**CHMP2A, Charged multivesicular body protein 2A, Chlorocebus sabaeus**

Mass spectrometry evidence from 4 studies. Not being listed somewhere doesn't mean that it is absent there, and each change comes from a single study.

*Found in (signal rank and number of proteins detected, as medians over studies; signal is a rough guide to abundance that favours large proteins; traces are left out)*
- Vero E6 cells: no. 1400 of 5100 (2 studies, 460 to 2300)
- COS-7 cells: no. 1800 of 7900 (1 study)
- Vero E6 cells (Chlorocebus sabaeus with Severe acute respiratory syndrome coronavirus 2): no. 1400 of 4400 (3 studies, 650 to 2500)